Danio rerio Targeting protein for Xklp2 isoform X2 (tpx2) [A0A8M6YXL7]

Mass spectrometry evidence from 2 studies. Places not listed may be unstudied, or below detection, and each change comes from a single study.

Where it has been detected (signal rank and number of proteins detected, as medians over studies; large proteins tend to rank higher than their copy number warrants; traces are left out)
• embryo — #1500 of 3800 (1 study)
• PAC2 cells — #4300 of 6400 (1 study)

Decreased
• day 14 (stationary phase) vs day 8 (exponential phase) [zebrafish PAC2 embryonic cell line cultured cells]: 7.6-fold (n=4)